Title: Pseudomonas aeruginosa PA0156 – Probable Resistance-Nodulation-Cell Division (RND) efflux membrane fusion protein

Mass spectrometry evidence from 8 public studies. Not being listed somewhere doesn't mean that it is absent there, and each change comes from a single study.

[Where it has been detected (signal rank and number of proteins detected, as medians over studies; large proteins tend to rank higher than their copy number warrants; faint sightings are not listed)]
cultured cells (Pseudomonas aeruginosa with Pseudomonas phage phiKZ)	#1200 of 3300 (1 study)
cultured cells	#1400 of 3300 (7 studies, 1000 to 2400)
cultured cells (Pseudomonas aeruginosa with Pseudomonas phage WCHPA-P1)	#1800 of 3400 (1 study)

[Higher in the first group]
Pseudomonas aeruginosa clinical isolate LESB58 grown in cation-adjusted Mueller-Hinton broth; carbenicillin (4 h) vs untreated 4 h control: 4.9× (n=4)